== SMNDC1, Survival motor neuron domain containing 1, Chlorocebus sabaeus ==

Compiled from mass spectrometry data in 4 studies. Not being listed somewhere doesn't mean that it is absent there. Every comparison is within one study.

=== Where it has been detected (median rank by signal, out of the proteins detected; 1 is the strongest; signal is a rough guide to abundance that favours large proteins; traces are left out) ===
- COS-7 cells: #2300 of 7900 (1 study)
- Vero E6 cells (Chlorocebus sabaeus with Severe acute respiratory syndrome coronavirus 2): #1800 of 4400 (3 studies, 1500 to 2900)
- Vero E6 cells: #2100 of 5100 (2 studies, 1600 to 2500)